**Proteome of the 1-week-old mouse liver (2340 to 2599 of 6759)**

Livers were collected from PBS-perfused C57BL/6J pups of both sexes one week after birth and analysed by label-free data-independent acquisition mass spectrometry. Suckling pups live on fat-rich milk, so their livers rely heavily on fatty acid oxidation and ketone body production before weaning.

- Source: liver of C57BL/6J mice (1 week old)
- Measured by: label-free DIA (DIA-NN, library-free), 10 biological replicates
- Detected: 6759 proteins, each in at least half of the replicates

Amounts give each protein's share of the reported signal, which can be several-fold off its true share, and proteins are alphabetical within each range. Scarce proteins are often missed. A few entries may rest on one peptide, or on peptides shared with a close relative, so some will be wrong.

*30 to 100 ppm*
- Abcf2 (ATP-binding cassette sub-family F member 2)
- Abcg2 (Broad substrate specificity ATP-binding cassette transporter ABCG2)
- Acot7 (Cytosolic acyl coenzyme A thioester hydrolase)
- Adam10 (Disintegrin and metalloproteinase domain-containing protein 10)
- Add3 (Gamma-adducin)
- Adpgk (ADP-dependent glucokinase)
- Agmo (Alkylglycerol monooxygenase)
- Ahsp (Alpha-hemoglobin-stabilizing protein)
- Aldoc (Fructose-bisphosphate aldolase C)
- Amdhd2 (N-acetylglucosamine-6-phosphate deacetylase)
- Amfr (E3 ubiquitin-protein ligase AMFR)
- Anp32e (Acidic leucine-rich nuclear phosphoprotein 32 family member E)
- Aoc1 (Diamine oxidase [copper-containing])
- Ap3d1 (AP-3 complex subunit delta-1)
- Aqp9 (Aquaporin-9)
- Arl3 (ADP-ribosylation factor-like protein 3)
- Atad5 (ATPase family AAA domain-containing protein 5)
- Atp2b1 (Plasma membrane calcium-transporting ATPase 1)
- Atp6v1c1 (V-type proton ATPase subunit C 1)
- Atp6v1d (V-type proton ATPase subunit D)
- Atp6v1f (V-type proton ATPase subunit F)
- Atp6v1g1 (V-type proton ATPase subunit G 1)
- Atp6v1h (V-type proton ATPase subunit H)
- Atpaf2 (ATP synthase mitochondrial F1 complex assembly factor 2)
- Bola2 (BolA-like protein 2)
- C8g (Complement component C8 gamma chain)
- Ca5a (Carbonic anhydrase 5A, mitochondrial)
- Cab39 (Calcium-binding protein 39)
- Cab39l (Calcium-binding protein 39-like)
- Casp7 (Caspase-7)
- Cast (Calpastatin)
- Ccdc43 (Coiled-coil domain-containing protein 43)
- Cd47 (Leukocyte surface antigen CD47)
- Cdh2 (Cadherin-2)
- Cdk6 (Cyclin-dependent kinase 6)
- Cenpv (Centromere protein V)
- Cers2 (Ceramide synthase 2)
- Chmp1b2 (Charged multivesicular body protein 1B2)
- Cirbp (Cold-inducible RNA-binding protein)
- Cisd2 (CDGSH iron-sulfur domain-containing protein 2)
- Cldn3 (Claudin-3)
- Cnn2 (Calponin-2)
- Cnpy3 (Protein canopy homolog 3)
- Coq3 (Ubiquinone biosynthesis O-methyltransferase, mitochondrial)
- Coq7 (NADPH-dependent 3-demethoxyubiquinone 3-hydroxylase, mitochondrial)
- Ctnna2 (Catenin alpha-2)
- Ctnnbl1 (Beta-catenin-like protein 1)
- Ctsg (Cathepsin G)
- Ctsl (Procathepsin L)
- Cubn (Cubilin)
- Cul1 (Cullin-1)
- Cul2 (Cullin-2)
- Cutc (Copper homeostasis protein cutC homolog)
- Cyp27a1 (Sterol 26-hydroxylase, mitochondrial)
- Cyp2a22 (Cytochrome P450)
- Cyp39a1 (24-hydroxycholesterol 7-alpha-hydroxylase)
- Cyp3a25 (Cytochrome P450 3A25)
- Ddx46 (Probable ATP-dependent RNA helicase DDX46)
- Dguok (Deoxyguanosine kinase, mitochondrial)
- Dhrs7b (Dehydrogenase/reductase SDR family member 7B)
- Diaph1 (Protein diaphanous homolog 1)
- Dlg1 (Disks large homolog 1)
- Dmd (Dystrophin)
- Dnajb4 (DnaJ homolog subfamily B member 4)
- Dpp7 (Dipeptidyl peptidase 2)
- Dpy30 (Protein dpy-30 homolog)
- Dsp (Desmoplakin)
- Dusp3 (Dual specificity protein phosphatase 3)
- Ear1 (Eosinophil cationic protein 1)
- Ece1 (Endothelin-converting enzyme 1)
- Ecpas (Proteasome adapter and scaffold protein ECM29)
- Eea1 (Early endosome antigen 1)
- Eed (Polycomb protein EED)
- Eefsec (Selenocysteine-specific elongation factor)
- Eif1ax (Eukaryotic translation initiation factor 1A, X-chromosomal)
- Elp3 (Elongator complex protein 3)
- Epb41 (Protein 4.1)
- Eppk1 (Epiplakin)
- Eps15 (Epidermal growth factor receptor substrate 15)
- Eps15l1 (Epidermal growth factor receptor substrate 15-like 1)
- Epx (Eosinophil peroxidase)
- Ermp1 (Endoplasmic reticulum metallopeptidase 1)
- Espl1 (Separin)
- Eva1a (Protein eva-1 homolog A)
- F10 (Coagulation factor X)
- Fam114a1 (Protein Noxp20)
- Fbln5 (Fibulin-5)
- Fkbp10 (Peptidyl-prolyl cis-trans isomerase FKBP10)
- Fkbp15 (FK506-binding protein 15)
- Gltpd2 (Glycolipid transfer protein domain-containing protein 2)
- Gmpr2 (GMP reductase 2)
- Gstm6 (Glutathione S-transferase Mu 6)
- Gtf3c1 (General transcription factor 3C polypeptide 1)
- Gyg1 (Glycogenin-1)
- Gzma (Granzyme A)
- H2-Oa (H2-O alpha)
- Hbs1l (HBS1-like protein)
- Hgsnat (Heparan-alpha-glucosaminide N-acetyltransferase)
- Hip1 (Huntingtin-interacting protein 1)
- Hk1 (Hexokinase-1)
- Hnrnpll (Heterogeneous nuclear ribonucleoprotein L-like)
- Hpcal1 (Hippocalcin-like protein 1)
- Hpgd (15-hydroxyprostaglandin dehydrogenase [NAD(+)])
- Hspbp1 (Hsp70-binding protein 1)
- Hsph1 (Heat shock protein 105 kDa)
- Icam1 (Intercellular adhesion molecule 1)
- Igbp1 (Immunoglobulin-binding protein 1)
- Iscu (Iron-sulfur cluster assembly enzyme ISCU)
- Itih1 (Inter-alpha-trypsin inhibitor heavy chain H1)
- Itih4 (Inter alpha-trypsin inhibitor, heavy chain 4)
- Kgd4 (Alpha-ketoglutarate dehydrogenase component 4)
- Kpna3 (Importin subunit alpha-4)
- Kpna6 (Importin subunit alpha-7)
- Lactb (Serine beta-lactamase-like protein LACTB, mitochondrial)
- Letm1 (Mitochondrial proton/calcium exchanger protein)
- Lgals3 (Galectin-3)
- Lin7a (Protein lin-7 homolog A)
- Lmf1 (Lipase maturation factor 1)
- Lrba (Lipopolysaccharide-responsive and beige-like anchor protein)
- Lsm8 (U6 snRNA-associated Sm-like protein LSm8)
- Maip1 (m-AAA protease-interacting protein 1, mitochondrial)
- Man2b2 (Epididymis-specific alpha-mannosidase)
- Mcam (Cell surface glycoprotein MUC18)
- Mest (Mesoderm-specific transcript protein)
- Metap2 (Methionine aminopeptidase 2)
- Mfn1 (Mitofusin-1)
- Mob4 (MOB-like protein phocein)
- Mrpl13 (Large ribosomal subunit protein uL13m)
- Mrpl18 (Large ribosomal subunit protein uL18m)
- Mrpl28 (Large ribosomal subunit protein bL28m)
- Mrpl53 (Large ribosomal subunit protein mL53)
- Mrps22 (Small ribosomal subunit protein mS22)
- Mrps23 (Small ribosomal subunit protein mS23)
- Mrps27 (Small ribosomal subunit protein mS27)
- Mrps28 (Small ribosomal subunit protein bS1m)
- Mta2 (Metastasis-associated protein MTA2)
- Mthfs (5-formyltetrahydrofolate cyclo-ligase)
- Nek7 (Serine/threonine-protein kinase Nek7)
- Nenf (Neudesin)
- Nhlrc3 (NHL repeat-containing protein 3)
- Nln (Neurolysin, mitochondrial)
- Nmi (N-myc-interactor)
- Npc1 (NPC intracellular cholesterol transporter 1)
- Npepps (Puromycin-sensitive aminopeptidase)
- Nploc4 (Nuclear protein localization protein 4 homolog)
- Nptn (Neuroplastin)
- Nt5c3a (Cytosolic 5'-nucleotidase 3A)
- Nudt2 (Bis(5'-nucleosyl)-tetraphosphatase [asymmetrical])
- Nudt3 (Diphosphoinositol polyphosphate phosphohydrolase 1)
- Nudt4 (Diphosphoinositol polyphosphate phosphohydrolase 2)
- Nup155 (Nuclear pore complex protein Nup155)
- Nup93 (Nuclear pore complex protein Nup93)
- Or9g19 (Olfactory receptor 9G19)
- Osbpl11 (Oxysterol-binding protein-related protein 11)
- Palld (Palladin)
- Parp1 (Poly [ADP-ribose] polymerase 1)
- Pcmt1 (Protein-L-isoaspartate(D-aspartate) O-methyltransferase)
- Pdcd10 (Programmed cell death protein 10)
- Pdcd11 (Protein RRP5 homolog)
- Pdcd4 (Programmed cell death protein 4)
- Pde12 (2',5'-phosphodiesterase 12)
- Pdk2 ([Pyruvate dehydrogenase (acetyl-transferring)] kinase isozyme 2, mitochondrial)
- Pex39 (Peroxisomal biogenesis factor 39)
- Pfas (Phosphoribosylformylglycinamidine synthase)
- Pgam5 (Serine/threonine-protein phosphatase PGAM5, mitochondrial)
- Pglyrp1 (Peptidoglycan recognition protein 1)
- Pin1 (Peptidyl-prolyl cis-trans isomerase NIMA-interacting 1)
- Pin4 (Peptidyl-prolyl cis-trans isomerase NIMA-interacting 4)
- Pir (Pirin)
- Plbd2 (Putative phospholipase B-like 2)
- Plec (Plectin)
- Plpp3 (Phospholipid phosphatase 3)
- Plxnb2 (Plexin-B2)
- Pnpt1 (Polyribonucleotide nucleotidyltransferase 1, mitochondrial)
- Popdc3 (Popeye domain-containing protein 3)
- Ppic (Peptidyl-prolyl cis-trans isomerase C)
- Ppih (Peptidyl-prolyl cis-trans isomerase H)
- Ppme1 (Protein phosphatase methylesterase 1)
- Prkaa1 (5'-AMP-activated protein kinase catalytic subunit alpha-1)
- Prpf40a (Pre-mRNA-processing factor 40 homolog A)
- Prpsap1 (Phosphoribosyl pyrophosphate synthase-associated protein 1)
- Prrc2c (Protein PRRC2C)
- Psmg2 (Proteasome assembly chaperone 2)
- Ptrh2 (Peptidyl-tRNA hydrolase 2, mitochondrial)
- Q3TEI4 (Uncharacterized protein C15orf39 homolog)
- Rab32 (Ras-related protein Rab-32)
- Rab3a (Ras-related protein Rab-3A)
- Rab9a (Ras-related protein Rab-9A)
- Ranbp2 (E3 SUMO-protein ligase RanBP2)
- Raph1 (Ras association (RalGDS/AF-6) and pleckstrin homology domains 1)
- Rbm12 (RNA-binding protein 12)
- Rbms1 (RNA-binding motif, single-stranded-interacting protein 1)
- Rcn1 (Reticulocalbin-1)
- Rdh14 (Retinol dehydrogenase 14)
- Rheb (GTP-binding protein Rheb)
- Rpa3 (Replication protein A 14 kDa subunit)
- Rrp1 (Ribosomal RNA processing protein 1 homolog A)
- S100a10 (Protein S100-A10)
- S100a13 (Protein S100-A13)
- Scamp3 (Secretory carrier-associated membrane protein 3)
- Sco1 (Protein SCO1 homolog, mitochondrial)
- Sdr39u1 (Epimerase family protein SDR39U1)
- Septin10 (Septin-10)
- Serpinb9 (Leukocyte elastase inhibitor)
- Sf3b6 (Splicing factor 3B subunit 6)
- Sh3bgrl2 (SH3 domain-binding glutamic acid-rich-like protein 2)
- Slc25a16 (Solute carrier family 25 member 16)
- Slc31a1 (High affinity copper uptake protein 1)
- Smap2 (Stromal membrane-associated protein 2)
- Smc1a (Structural maintenance of chromosomes protein 1A)
- Smc3 (Structural maintenance of chromosomes protein 3)
- Smchd1 (Structural maintenance of chromosomes flexible hinge domain-containing protein 1)
- Smim20 (Small integral membrane protein 20)
- Smu1 (WD40 repeat-containing protein SMU1)
- Snrpc (U1 small nuclear ribonucleoprotein C)
- Sntb1 (Beta-1-syntrophin)
- Sorbs2 (Sorbin and SH3 domain-containing protein 2)
- Spag9 (C-Jun-amino-terminal kinase-interacting protein 4)
- Sparc (SPARC)
- Spink5 (Serine peptidase inhibitor, Kazal type 5)
- Sptbn2 (Spectrin beta chain)
- Srrm1 (Serine/arginine repetitive matrix protein 1)
- Srsf4 (Serine/arginine-rich splicing factor 4)
- Stub1 (E3 ubiquitin-protein ligase CHIP)
- Sugct (Succinyl-CoA:glutarate CoA-transferase)
- Sult2a1 (Sulfotransferase 2A1)
- Syap1 (Synapse-associated protein 1)
- Syvn1 (E3 ubiquitin-protein ligase synoviolin)
- Tacc1 (Transforming acidic coiled-coil-containing protein 1)
- Tceal5 (Transcription elongation factor A protein-like 5)
- Tcerg1 (Transcription elongation regulator 1)
- Tgfbi (Transforming growth factor-beta-induced protein ig-h3)
- Tha1 (L-threonine aldolase)
- Tiam1 (Rho guanine nucleotide exchange factor TIAM1)
- Timm23 (Mitochondrial import inner membrane translocase subunit Tim23)
- Tlcd4 (TLC domain-containing protein 4)
- Tmem11 (Transmembrane protein 11, mitochondrial)
- Tmem135 (Transmembrane protein 135)
- Tprkb (EKC/KEOPS complex subunit Tprkb)
- Trim25 (E3 ubiquitin/ISG15 ligase TRIM25)
- Tstd3 (Thiosulfate sulfurtransferase/rhodanese-like domain-containing protein 3)
- Ttc39c (Tetratricopeptide repeat protein 39C)
- Txlna (Alpha-taxilin)
- Txn2 (Thioredoxin, mitochondrial)
- Uba3 (NEDD8-activating enzyme E1 catalytic subunit)
- Ube2g2 (Ubiquitin-conjugating enzyme E2 G2)
- Ubl4a (Ubiquitin-like protein 4A)
- Ubr4 (E3 ubiquitin-protein ligase UBR4)
- Ugt2a3 (UDP-glucuronosyltransferase 2A3)
- Ugt2b35 (UDP-glucuronosyltransferase)
- Uqcr11 (Cytochrome b-c1 complex subunit 10)
- Usp15 (Ubiquitin carboxyl-terminal hydrolase 15)
- Usp9x (Ubiquitin carboxyl-terminal hydrolase 9X)
- Vbp1 (Prefoldin subunit 3)
- Vkorc1l1 (Vitamin K epoxide reductase complex subunit 1-like protein 1)
- Vnn3 (Vascular non-inflammatory molecule 3)
- Wasf2 (Actin-binding protein WASF2)
- Xrcc5 (X-ray repair cross-complementing protein 5)
- Yap1 (Transcriptional coactivator YAP1)
- Zc3hav1 (Zinc finger CCCH-type antiviral protein 1)